Title: Mus musculus Riok3 (Serine/threonine-protein kinase RIO3)

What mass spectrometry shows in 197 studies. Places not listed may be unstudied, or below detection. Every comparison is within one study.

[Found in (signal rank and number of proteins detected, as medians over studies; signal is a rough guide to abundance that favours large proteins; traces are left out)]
  MIN6 cells | no. 1500 of 8300 (1 study)
  hepatocytes | no. 1800 of 6600 (3 studies, 1100 to 4300)
  B cells | no. 2100 of 7500 (1 study)
  reticulocytes | no. 1400 of 2500 (1 study)
  tenocytes | no. 2300 of 6200 (1 study)
  quadriceps muscle | no. 1600 of 3100 (1 study)
  blastocyst | no. 2200 of 5200 (2 studies, 1600 to 2700)
  podocytes | no. 2600 of 7400 (1 study)
  immortalized bone marrow-derived macrophages | no. 1800 of 3200 (2 studies, 1800 to 1900)
  activated splenocytes | no. 2300 of 5000 (1 study)
  small intestine | no. 2800 of 6900 (1 study)
  activated CD4+ T cells | no. 2300 of 4600 (2 studies, 1700 to 2900)
  granulosa cells | no. 1900 of 3200 (1 study)
  B16 cells | no. 2500 of 5600 (1 study)
  morula | no. 2200 of 4300 (2 studies, 1800 to 2700)
  T cells | no. 3000 of 7400 (1 study)
  Paneth cells (Mus musculus with Salmonella enterica) | no. 2400 of 4600 (1 study)
  NIH-3T3 cells | no. 2800 of 6200 (4 studies, 1700 to 4400)
  Ba/F3 cells | no. 2600 of 5300 (2 studies, 1700 to 3500)
  N9 microglia | no. 2900 of 6300 (1 study)
  lymph node T cells | no. 3000 of 7000 (1 study)
  lung fibroblasts | no. 3100 of 7100 (1 study)
  pluripotent stem cells | no. 3000 of 7000 (1 study)
  primary hepatocytes | no. 2600 of 4900 (2 studies)
  B16-F10 cells | no. 3200 of 7400 (1 study)
  embryonic stem cells | no. 2700 of 5300 (17 studies, middle half 2300 to 2800)
  spinal cord macrophages | no. 3400 of 8400 (1 study)
  embryonic fibroblasts | no. 3100 of 6700 (11 studies, middle half 2800 to 4100)
  C2C12 cells | no. 3000 of 6100 (2 studies, 2600 to 3300)
  cytotoxic T cells | no. 3100 of 6600 (5 studies, 2800 to 3900)
  Paneth cells | no. 2600 of 4600 (1 study)
  NSC-34 cells | no. 3100 of 6300 (1 study)
  spinal cord stem cell cultures | no. 3400 of 7700 (1 study)
  CD4+ T cells | no. 3300 of 7200 (4 studies, 1700 to 4400)
  bone marrow-derived macrophages | no. 3100 of 6300 (6 studies, 2600 to 4100)
  Th2 cells | no. 3300 of 7200 (2 studies, 2300 to 4300)
  liver sinusoidal endothelial cells | no. 3200 of 6500 (1 study)
  colon | no. 3800 of 8800 (3 studies, 3200 to 5000)
  RAW264.7 cells | no. 3200 of 6200 (1 study)
  activated B cells | no. 3600 of 7800 (2 studies, 3100 to 4100)
  paw skin | no. 3400 of 6900 (2 studies, 2500 to 4300)
  midbrain | no. 2900 of 5100 (1 study)
  mast cells | no. 3300 of 6600 (1 study)
  cortical astrocytes | no. 3400 of 6500 (1 study)
  embryo head | no. 3600 of 7400 (1 study)
  cultured microglia | no. 3500 of 7000 (1 study)
  LLC cells | no. 3100 of 5500 (1 study)
  thymus | no. 3800 of 8000 (1 study)
  intestinal crypts | no. 2700 of 4100 (1 study)
  bone marrow neutrophils | no. 2800 of 4200 (1 study)
  cortical neurons | no. 3600 of 6900 (3 studies, 3000 to 5000)
  gastruloids | no. 3200 of 5500 (1 study)
  spleen | no. 3900 of 8300 (5 studies, 3300 to 5500)
  natural killer cells | no. 2900 of 4600 (1 study)
  mIMCD-3 cells | no. 2900 of 4700 (1 study)
  pancreatic islets | no. 4000 of 8500 (2 studies, 3600 to 4400)
  bone marrow | no. 3800 of 7600 (2 studies, 3200 to 4400)
  E0771 cells | no. 3400 of 6000 (1 study)
  IMG microglial cells | no. 3900 of 7700 (2 studies, 3800 to 4000)
  pancreas | no. 3800 of 7400 (2 studies, 3300 to 4300)
  fibroblasts | no. 4000 of 7900 (1 study)
  femur | no. 3500 of 6200 (1 study)
  γδT17 cells | no. 3500 of 6100 (1 study)
  nucleus pulposus | no. 3000 of 4300 (1 study)
  heart | no. 3300 of 5400 (2 studies, 2900 to 3800)
  cancer-associated fibroblasts | no. 3400 of 5500 (1 study)
  heart left ventricle | no. 3300 of 5100 (1 study)
  forearm bone | no. 3600 of 6400 (1 study)
  CD8+ T cells | no. 3800 of 6900 (10 studies, middle half 3500 to 4000)
  anterior presomitic mesoderm | no. 4000 of 7500 (1 study)
  bEnd.3 cells | no. 3400 of 5600 (1 study)
  kidney | no. 4300 of 8600 (2 studies, 4300 to 4400)
  hepatoma cells | no. 4300 of 8600 (1 study)
  muscle stem cells | no. 3900 of 6900 (1 study)
  pelvis | no. 3700 of 6100 (1 study)
  BV-2 cells | no. 4300 of 8100 (1 study)
  primary neurons | no. 4600 of 9200 (1 study)
  intestine | no. 3700 of 6000 (2 studies, 3000 to 4500)
  skeletal muscle | no. 4200 of 7500 (2 studies, 4000 to 4400)
  BMA3.1A7 cells | no. 3600 of 5500 (1 study)
  blood progenitor cells | no. 4400 of 8300 (1 study)
  hematopoietic progenitor cells | no. 3900 of 6600 (1 study)
  diaphragm | no. 3800 of 6100 (1 study)
  iKras PDAC cells | no. 3500 of 5100 (1 study)
  primary myoblasts | no. 3800 of 6000 (1 study)
  liver | no. 4000 of 6600 (21 studies, middle half 3400 to 4400)
  posterior presomitic mesoderm | no. 4300 of 7400 (1 study)
  ovary | no. 4500 of 7900 (1 study)
  Hepa 1-6 cells | no. 4400 of 7800 (1 study)
  striatum | no. 4200 of 7000 (2 studies, 3100 to 5300)
  somites | no. 4400 of 7500 (1 study)
  colon epithelial cells | no. 4300 of 7300 (2 studies)
  testis | no. 4700 of 8400 (3 studies, 4100 to 4700)
  CGR8 cells | no. 4000 of 6000 (1 study)
  small cell lung cancer cells | no. 3900 of 5700 (1 study)
  embryo | no. 3900 of 5700 (1 study)
  Th17 cells | no. 4000 of 6000 (1 study)
  gonadal adipose tissue | no. 4200 of 6400 (1 study)
  kidney tubules | no. 4200 of 6600 (1 study)
  hippocampus | no. 4500 of 7300 (1 study)
  MutuDC cells | no. 4200 of 6400 (1 study)
  glomeruli | no. 5300 of 9700 (1 study)
  bone marrow inflammatory monocytes | no. 4400 of 6700 (1 study)
  pancreatic cancer cells | no. 4500 of 7100 (1 study)
  dorsal root ganglion | no. 5100 of 8800 (2 studies, 5100 to 5200)
  subcutaneous adipose tissue | no. 5200 of 8700 (1 study)
  stomach | no. 4700 of 7100 (1 study)
  gonadal white adipocytes | no. 4900 of 7600 (1 study)
  ML-1 cells | no. 4800 of 7000 (1 study)
  visceral adipose tissue | no. 5400 of 8700 (1 study)
  kidney glomerulus | no. 5400 of 8800 (1 study)
  retina | no. 5000 of 7300 (1 study)
  large intestine | no. 5000 of 7300 (1 study)
  lung | no. 5500 of 8400 (3 studies, 4200 to 6300)
  microglia | no. 5600 of 8500 (2 studies, 4800 to 6400)
  brain | no. 6100 of 9700 (2 studies, 5600 to 6600)

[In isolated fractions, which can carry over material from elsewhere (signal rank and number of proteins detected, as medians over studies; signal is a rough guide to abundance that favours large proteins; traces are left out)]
  iKras PDAC cells, RNA-bound proteins (OOPS interface) | no. 750 of 2600 (1 study)

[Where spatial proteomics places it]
  cytoplasm | liver

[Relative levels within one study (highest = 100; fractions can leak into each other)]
  blastocyst 100, morula 95, 8-cell embryo 58, late 1-cell embryo 41, down to 4-cell embryo 23
  cultured microglia 100, BV-2 cells 65, microglia 16
  liver 100, kidney 85, brain 53
  paw skin 100, dorsal root ganglion 30, sciatic nerve 15

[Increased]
  8-cell embryo vs 4-cell embryo [mouse oocytes and preimplantation embryos]: 2.3x (n=3)
  LPS + IL-4 stimulation vs naive [primary B cells from mouse lymph nodes, activated in culture]: 15x (n=3)
  activated vs naive [primary B cells from mouse lymph nodes]: 3.6x (n=3)
  LPS and IL-4 (24 h) vs naive [CD19+ B cells sorted from lymph nodes of adult C57BL/6 mice]: 3.3x (n=3)
  TLR9 ligand added vs none, in wild-type B cells stimulated with anti-IgM and anti-CD40 [splenic CD23+ B cells from mice, purified and stimulated in vitro]: 1.5x (n=4)
  TLR9 ligand added vs none, in Rock1 knockout B cells stimulated with anti-IgM and anti-CD40 [splenic CD23+ B cells from mice, purified and stimulated in vitro]: 1.5x (n=4)
  anti-CD40 + IL-4 (40 h) vs naive [B cells purified from lymph nodes of adult C57BL/6 mice]: 2.6x (n=3)
  anti-IgM (40 h) vs naive [B cells purified from lymph nodes of adult C57BL/6 mice]: 2.4x (n=3)
  anti-IgM + anti-CD40 (40 h) vs naive [B cells purified from lymph nodes of adult C57BL/6 mice]: 2.7x (n=3)
  anti-IgM + anti-CD40 + IL-4 (40 h) vs naive [B cells purified from lymph nodes of adult C57BL/6 mice]: 2.6x (n=3)
  anti-IgM + IL-4 (40 h) vs naive [B cells purified from lymph nodes of adult C57BL/6 mice]: 2.6x (n=3)
  DSS colitis day 10 vs healthy [decellularized extracellular matrix of colon from mice]: 1.8x (n=5)
  48 h of epiblast-like cell induction vs untreated [mouse embryonic stem cells (E14TG2a) differentiated towards epiblast-like cells]: 1.6x (n=4)
  Elp3 knockout vs control, both with 50 nM rapamycin [mouse EPP2 pancreatic cancer cells with doxycycline-induced Cas9]: 1.6x (n=5)
  LPS (24 h) vs untreated, in wild type cells [immortalized adult-derived mouse microglial (IMG) cells]: 2x (n=3)
  LPS (24 h) vs untreated, in Kdm5b knockout cells [immortalized adult-derived mouse microglial (IMG) cells]: 1.9x (n=3)
  Mycobacterium tuberculosis infection (MOI 5, 24 h) vs uninfected [J774.2 mouse macrophage cells]: 6.1x (n=3)
  ischemia-reperfusion injury vs sham, both on control diet [kidney of male mice]: 1.6x (n=3)
  ethanol vs untreated, in wild-type cells [mouse kidney medullary (KM) cells]: quantified only in WT EtOH (n=3)
  hepatocyte Tsc1 knockout with RagA GTP vs wild type [livers of adult female mice after 24 h fasting]: 1.4x (n=4)
  liver-specific Lonp1 knockout vs wild type [liver of mice]: 2.3x (n=3)
  Neisseria OMVs (50 µg/mL, 24 h) vs PBS [mouse macrophages in culture]: 2.1x (n=3)
  low arginine vs normal arginine medium, both with GCN2iB [mouse MBEC4 brain microvascular endothelial cells]: 1.9x (n=3)
  morula vs 8-cell embryo [mouse oocytes and preimplantation embryos]: 1.6x (n=3)
  cycloheximide vs control [mouse NIH/3T3 fibroblasts]: 2x (n=4)
  24 h 2D culture of primary hepatocytes vs whole liver [primary hepatocytes isolated from liver of adult male C57BL/6NTac mice and 2D-cultured vs liver of adult male C57BL/6NTac mice]: quantified only in Cultured 24 h (n=8)

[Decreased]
  day 3 vs day 0 of reprogramming, wild-type [mouse embryonic fibroblasts and early iPSC colonies during reprogramming with Yamanaka factors]: 1.5x (n=3)
  mTOR inhibitor (48 h) vs untreated [mouse E14 embryonic stem cells]: 1.6x (n=3)
  Ube2h conditional knockout (Vav1-Cre) vs wild type [sorted blood reticulocytes of mice]: 1.5x (n=3)
  Maea conditional knockout (Vav1-Cre) vs wild type [sorted blood reticulocytes of mice]: 1.5x (n=2)
  4 weeks vs 1 week of age [spleen of C57BL/6J mice]: 1.5x (n=10)

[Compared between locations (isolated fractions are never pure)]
  kidney vs brain [Mus musculus]: 1.6x higher (n=2)
  liver vs brain [Mus musculus]: 1.9x higher (n=2)

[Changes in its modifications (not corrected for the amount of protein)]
  S512 phosphorylation (Q9DBU3): ruxolitinib and EPO vs EPO alone, wild-type JAK2 [mouse Ba/F3 pro-B cells expressing JAK2]: 1.8x lower (n=4)
  S512 phosphorylation (Q9DBU3): etoposide (0.5 µM, 4 h) vs untreated [mouse embryonic stem cells grown in SILAC medium]: 3.6x lower (n=2)
  S8 phosphorylation (Q9DBU3): etoposide (0.5 µM, 4 h) vs untreated [mouse embryonic stem cells grown in SILAC medium]: 1.6x lower (n=2)
  Y305 phosphotyrosine (Q9DBU3): Fgfr2 lacking exon 18 vs full-length Fgfr2 [mouse NMuMG mammary epithelial cells stably expressing the indicated construct]: 8.3x lower (n=3)